Cullin-5 immunoprecipitation from stimulated mouse D10 T helper cells

Cullin-5 (Cul5) is the scaffold of the CRL5 E3 ubiquitin ligase, which uses SOCS-box proteins such as CIS as substrate receptors. Mouse D10 T helper cells were activated with anti-CD3 and anti-CD28 in the presence of IL-4 for 4 hours. They were also given the NEDD8-activating enzyme inhibitor MLN4924, which blocks cullin neddylation and so stalls ligase activity. Proteins pulled down with an anti-Cul5 antibody were compared with those from a control IgG pull-down.

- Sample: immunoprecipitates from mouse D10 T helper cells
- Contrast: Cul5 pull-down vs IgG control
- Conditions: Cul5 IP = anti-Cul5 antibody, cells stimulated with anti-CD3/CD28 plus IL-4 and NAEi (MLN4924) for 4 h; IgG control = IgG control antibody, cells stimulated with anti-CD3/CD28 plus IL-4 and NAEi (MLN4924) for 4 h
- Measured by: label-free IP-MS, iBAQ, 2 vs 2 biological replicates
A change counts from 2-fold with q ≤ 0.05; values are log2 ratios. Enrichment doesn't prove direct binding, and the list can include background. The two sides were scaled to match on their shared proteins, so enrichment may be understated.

Of 492 proteins compared, 1 was enriched.

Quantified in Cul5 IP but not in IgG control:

| symbol | protein id | name | replicates detected |
| --- | --- | --- | --- |
| Cul5 | Q9D5V5 | Cullin-5 | 2/2 |

Cullin-5, the bait, was recovered in the anti-Cul5 pull-downs and was not detected with control IgG. No co-precipitating partner was enriched strongly enough to stand out in this comparison.